**DnaJ homolog subfamily A member 3, mitochondrial (Dnaja3) in Mus musculus (entries 1 to 203 of 406)**

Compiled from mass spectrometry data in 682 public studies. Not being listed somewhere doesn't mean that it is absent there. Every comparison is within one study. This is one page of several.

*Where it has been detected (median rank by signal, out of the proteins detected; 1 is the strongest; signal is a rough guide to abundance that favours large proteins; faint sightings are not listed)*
- mini-oocytes; no. 310 of 6000 (1 study)
- adipose tissue; no. 590 of 6500 (1 study)
- late 2-cell embryo; no. 580 of 5200 (2 studies, 520 to 650)
- left ventricle; no. 580 of 4700 (6 studies, 330 to 920)
- MII oocytes; no. 620 of 5200 (3 studies, 560 to 760)
- late 1-cell embryo; no. 630 of 5200 (2 studies, 560 to 690)
- full-grown oocytes; no. 490 of 3200 (2 studies, 450 to 540)
- brown adipose tissue; no. 550 of 3800 (12 studies, middle half 450 to 860)
- hepatoma cells; no. 850 of 8600 (1 study)
- kidney tubules; no. 730 of 6100 (2 studies, 580 to 890)
- colon epithelium (Mus musculus with Citrobacter rodentium); no. 770 of 6300 (1 study)
- cardiomyocytes; no. 400 of 1600 (4 studies, 260 to 510)
- heart; no. 600 of 3400 (38 studies, middle half 530 to 780)
- intestinal epithelial cells; no. 930 of 7300 (1 study)
- right ventricle; no. 790 of 4800 (4 studies, 330 to 960)
- oocytes and preimplantation embryos; no. 590 of 2600 (1 study)
- left atrium; no. 850 of 5300 (2 studies, 350 to 1400)
- skeletal muscle fibers; no. 470 of 1500 (3 studies, 320 to 730)
- cancer-associated fibroblasts; no. 910 of 5500 (1 study)
- gastric epithelial cells; no. 820 of 4400 (1 study)
- Purkinje cells; no. 640 of 2600 (1 study)
- soleus muscle; no. 820 of 4200 (7 studies, 290 to 1600)
- right atrium; no. 940 of 5500 (2 studies, 400 to 1500)
- diaphragm; no. 1000 of 6100 (1 study)
- 2-cell embryo; no. 570 of 1800 (2 studies, 510 to 620)
- germinal vesicle oocytes; no. 810 of 3800 (2 studies, 660 to 960)
- primary hepatocytes; no. 930 of 4900 (2 studies, 680 to 1200)
- blastocyst; no. 890 of 4300 (4 studies, 800 to 1300)
- granulosa cells; no. 780 of 3200 (1 study)
- 1-cell embryo; no. 620 of 2000 (2 studies, 570 to 660)
- pancreatic cancer cells; no. 1200 of 7100 (1 study)
- Hepa 1-6 cells; no. 1100 of 6100 (2 studies, 740 to 1500)
- kidney; no. 1000 of 5100 (27 studies, middle half 860 to 1400)
- CGR8 cells; no. 1100 of 6000 (1 study)
- 4-cell embryo; no. 610 of 1700 (4 studies, 510 to 670)
- oocytes; no. 660 of 2000 (7 studies, 250 to 800)
- heart infarct border zone; no. 800 of 2900 (1 study)
- morula; no. 850 of 3300 (3 studies, 600 to 1500)
- 8-cell embryo; no. 650 of 1900 (4 studies, 570 to 720)
- large intestine; no. 1300 of 7300 (1 study)
- heart left ventricle; no. 780 of 2500 (8 studies, middle half 480 to 920)
- small intestine epithelium; no. 1000 of 4200 (2 studies, 890 to 1100)
- IMG microglial cells; no. 1400 of 7700 (2 studies, 1200 to 1500)
- Neuro-2a cells; no. 1100 of 5200 (4 studies, 860 to 1200)
- Renca cells; no. 480 of 920 (1 study)
- liver; no. 1100 of 4800 (87 studies, middle half 910 to 1400)
- intestinal organoids; no. 1100 of 4600 (3 studies, 790 to 1300)
- stomach; no. 1400 of 7700 (3 studies, 1300 to 2700)
- hepatocytes; no. 1000 of 3900 (5 studies, 550 to 2800)
- mIMCD-3 cells; no. 1200 of 5100 (2 studies, 1100 to 1300)
- metaphase II oocytes; no. 680 of 1600 (1 study)
- gonadal adipose tissue; no. 1400 of 6400 (1 study)
- MEF cells; no. 1200 of 5100 (1 study)
- small intestine; no. 1300 of 6000 (2 studies, 1100 to 1500)
- type II pneumocytes; no. 700 of 1600 (1 study)
- spermatogonia; no. 1300 of 5900 (2 studies, 630 to 2100)
- pancreatic islets; no. 1500 of 7200 (4 studies, 750 to 3700)
- mixed forebrain culture; no. 1000 of 3300 (1 study)
- dentate gyrus; no. 1200 of 4700 (1 study)
- skeletal muscle; no. 1000 of 3500 (14 studies, middle half 900 to 1400)
- lung fibroblasts; no. 1600 of 7100 (1 study)
- jejunum; no. 1400 of 5400 (3 studies, 1200 to 1500)
- extensor digitorum longus muscle; no. 1100 of 3400 (2 studies, 850 to 1400)
- muscle; no. 1100 of 3500 (2 studies, 990 to 1300)
- KP-1 cells; no. 1200 of 3600 (1 study)
- liver-recruited macrophages; no. 1300 of 4600 (1 study)
- RAW264.7 cells; no. 1400 of 5100 (4 studies, 970 to 2000)
- embryo; no. 1500 of 5400 (2 studies, 520 to 2400)
- intestinal crypts; no. 1200 of 3800 (2 studies, 1200 to 1300)
- hypothalamus; no. 1600 of 6300 (5 studies, 1300 to 3600)
- muscle-tendon junction; no. 1200 of 3400 (1 study)
- cortical GFP-negative cells; no. 1400 of 4700 (1 study)
- osteoclasts; no. 1200 of 3400 (1 study)
- Hoxb8 progenitor cells; no. 1400 of 4800 (1 study)
- cerebral cortex; no. 1700 of 6300 (11 studies, middle half 1500 to 2100)
- gastrocnemius muscle; no. 1300 of 3400 (5 studies, 740 to 1600)
- hematopoietic progenitor cells; no. 1800 of 6600 (1 study)
- colon epithelial cells; no. 1500 of 4700 (5 studies, 1200 to 2500)
- glomeruli; no. 2200 of 9700 (1 study)
- activated CD4+ T cells; no. 1500 of 4600 (2 studies, 1200 to 1800)
- NSC-34 cells; no. 1800 of 6300 (1 study)
- kidney cortex; no. 920 of 1700 (1 study)
- kidney medullary cells; no. 1500 of 4200 (1 study)
- sperm; no. 1500 of 4600 (2 studies, 1200 to 1900)
- lung tumor; no. 1700 of 5500 (1 study)
- Y1 cells; no. 1300 of 3400 (1 study)
- gonadal white adipocytes; no. 2000 of 7600 (1 study)
- glomerulus; no. 1700 of 5100 (4 studies, 1400 to 1800)
- CD8+ T cells; no. 1900 of 6700 (12 studies, middle half 1700 to 2300)
- thalamus; no. 2200 of 8800 (1 study)
- fetal liver HSPCs; no. 1500 of 3800 (1 study)
- C2C12 myotubes; no. 1800 of 5400 (2 studies, 1400 to 2100)
- hippocampal neurons; no. 2100 of 7300 (2 studies, 2000 to 2200)
- colon (Mus musculus with Citrobacter rodentium); no. 1700 of 4700 (1 study)
- splenic red pulp macrophages; no. 1900 of 6400 (1 study)
- dorsal root ganglion; no. 2100 of 7900 (3 studies, 1900 to 3100)
- T cells; no. 2000 of 6800 (2 studies, 1500 to 2500)
- bone marrow; no. 1900 of 6200 (3 studies, 1800 to 3400)
- prefrontal cortex; no. 1800 of 5600 (4 studies, 1600 to 2300)
- spermatocytes; no. 2000 of 7000 (1 study)
- podocytes; no. 1800 of 5500 (2 studies, 1700 to 1900)
- fibroblasts; no. 2000 of 6400 (2 studies, 1900 to 2000)
- naive CD8+ T cells; no. 1700 of 4700 (2 studies, 1400 to 2000)
- pluripotent stem cells; no. 2100 of 7000 (1 study)
- pancreas; no. 2100 of 7400 (2 studies, 1800 to 2500)
- brain; no. 1900 of 5600 (35 studies, middle half 1400 to 2400)
- Ba/F3 cells; no. 1700 of 4900 (3 studies, 1500 to 2500)
- naive CD4+ T cells; no. 1600 of 4200 (2 studies, 1400 to 1800)
- proximal colon; no. 1900 of 5900 (1 study)
- subcutaneous adipose tissue; no. 2000 of 6200 (2 studies, 1400 to 2500)
- tibialis anterior muscle; no. 1100 of 2000 (3 studies, 850 to 1300)
- BMA3.1A7 cells; no. 1900 of 5500 (1 study)
- retinal progenitor cells; no. 1700 of 4700 (1 study)
- LM3 cells; no. 1900 of 5800 (1 study)
- AML12 cells; no. 1900 of 5800 (2 studies, 1600 to 2200)
- marginal zone B cells; no. 1800 of 4900 (1 study)
- ileum; no. 2000 of 6100 (1 study)
- LLC cells; no. 1900 of 5500 (1 study)
- splenic marginal zone B cells; no. 1800 of 4900 (1 study)
- kidney (Mus musculus with Mouse kidney parvovirus); no. 1200 of 2100 (1 study)
- spleen; no. 2100 of 7000 (10 studies, middle half 1900 to 2400)
- nucleus accumbens; no. 1500 of 3500 (2 studies, 1000 to 2000)
- subcutaneous white adipose tissue; no. 2000 of 6100 (3 studies, 1200 to 3000)
- flexor digitorum brevis muscle; no. 1100 of 1700 (1 study)
- immortalized bone marrow-derived macrophages; no. 1700 of 4400 (5 studies, 1400 to 2300)
- KPK cells; no. 1600 of 3700 (1 study)
- induced regulatory T cells; no. 1600 of 3800 (1 study)
- brain endothelial cells; no. 1900 of 4900 (4 studies, 1800 to 2600)
- embryonic stem cells; no. 1900 of 5000 (24 studies, middle half 1600 to 2000)
- visceral adipose tissue; no. 2100 of 6300 (2 studies, 1800 to 2500)
- NIH-3T3 cells; no. 1900 of 4900 (7 studies, 1500 to 2400)
- peritoneal macrophages; no. 2200 of 6800 (1 study)
- intestine; no. 2400 of 7600 (3 studies, 1900 to 3000)
- activated B cells; no. 2400 of 7800 (2 studies, 2300 to 2400)
- preCFU-E bone marrow progenitors; no. 1800 of 4400 (1 study)
- pre-B cells; no. 1500 of 3100 (1 study)
- forebrain; no. 2400 of 7600 (1 study)
- mast cells; no. 2200 of 6600 (1 study)
- distal colon; no. 2100 of 6000 (1 study)
- AML cells; no. 2100 of 5600 (1 study)
- hippocampus; no. 1800 of 4400 (35 studies, middle half 1500 to 2000)
- ventral tegmental area; no. 1600 of 3200 (1 study)
- ovary; no. 2300 of 6900 (2 studies, 2300 to 2400)
- NCU10K cells; no. 1700 of 3600 (1 study)
- kidney glomerulus; no. 2600 of 8800 (1 study)
- striatum; no. 2100 of 5400 (8 studies, middle half 1500 to 2300)
- small cell lung cancer cells; no. 2100 of 5700 (1 study)
- lung; no. 2200 of 6000 (14 studies, middle half 1800 to 3000)
- spleen B cells; no. 2200 of 5900 (2 studies, 2100 to 2200)
- spinal cord stem cell cultures; no. 2000 of 4900 (1 study)
- renal proximal tubule cells; no. 1300 of 2000 (1 study)
- BV-2 cells; no. 2200 of 6200 (3 studies, 2100 to 2300)
- quadriceps muscle; no. 1600 of 3100 (3 studies, 1200 to 2000)
- spinal cord neural stem cells; no. 2100 of 5400 (1 study)
- MutuDC cells; no. 2300 of 6400 (1 study)
- frontal cortex; no. 2100 of 5400 (2 studies)
- lymph node fibroblastic reticular cells; no. 1500 of 2800 (1 study)
- cerebellum; no. 2000 of 4800 (8 studies, middle half 1700 to 2300)
- MIN6 cells; no. 2700 of 8300 (1 study)
- lineage-negative bone marrow cells; no. 1900 of 4000 (1 study)
- CD4+ T cells; no. 2500 of 7100 (7 studies, 1900 to 3500)
- GT1-7 cells; no. 1800 of 3700 (1 study)
- corpus callosum; no. 2100 of 5100 (2 studies, 1500 to 2700)
- B16 cells; no. 2200 of 5600 (1 study)
- reprogrammed hepatocytes; no. 1800 of 3800 (1 study)
- brainstem; no. 1700 of 3300 (1 study)
- embryonic cerebral cortex; no. 2300 of 6200 (2 studies, 1500 to 3200)
- aorta; no. 2000 of 4400 (3 studies, 1600 to 2500)
- muscle stem cells; no. 2300 of 5900 (2 studies, 1800 to 2800)
- B cells; no. 2300 of 6000 (3 studies, 920 to 2800)
- liver sinusoidal endothelial cells; no. 2400 of 6500 (1 study)
- somites; no. 2600 of 7500 (1 study)
- cortical neurons; no. 2200 of 5500 (7 studies, 1100 to 3100)
- reticulocytes; no. 1600 of 2700 (1 study)
- Pfa1 cells; no. 1900 of 4100 (1 study)
- thymus; no. 2700 of 7900 (2 studies, 2500 to 2900)
- bEnd.3 cells; no. 2200 of 5300 (2 studies, 1700 to 2700)
- thoracic aorta; no. 2700 of 7900 (1 study)
- lung adenocarcinoma cells; no. 2300 of 5500 (1 study)
- glomerular endothelial cells; no. 2000 of 4000 (1 study)
- forebrain excitatory neurons; no. 2100 of 4700 (1 study)
- hippocampal CA pyramidal cell layer; no. 1900 of 3800 (1 study)
- submandibular gland; no. 1900 of 3900 (1 study)
- embryonic fibroblasts; no. 2500 of 6500 (18 studies, middle half 1800 to 2900)
- pancreatic epithelial cells; no. 2300 of 5400 (1 study)
- anterior presomitic mesoderm; no. 2700 of 7500 (1 study)
- tendon; no. 1900 of 3600 (1 study)
- blood progenitor cells; no. 2900 of 8300 (1 study)
- paw skin; no. 2600 of 6900 (2 studies, 2500 to 2700)
- CLU177 cells; no. 2000 of 4100 (1 study)
- J774A.1 cells; no. 2400 of 5900 (1 study)
- macrophages; no. 2300 of 5500 (2 studies, 1700 to 3000)
- Hoxb8-derived neutrophils; no. 2000 of 3900 (1 study)
- bone marrow-derived dendritic cells (Mus musculus with Murine coronavirus); no. 1600 of 2600 (1 study)
- bone marrow-derived dendritic cells; no. 1600 of 2600 (1 study)
- lymph node T cells; no. 2700 of 7000 (1 study)
- Th17 cells; no. 2500 of 6000 (1 study)
- posterior presomitic mesoderm; no. 2800 of 7400 (1 study)
- peritoneal mast cells; no. 2200 of 4700 (1 study)
- mesangial cells; no. 1900 of 3500 (1 study)
- alveolar type 2 cells; no. 2000 of 3700 (1 study)
- C2C12 cells; no. 2500 of 6100 (2 studies, 2000 to 3100)
- colon; no. 2100 of 4400 (8 studies, middle half 1800 to 2300)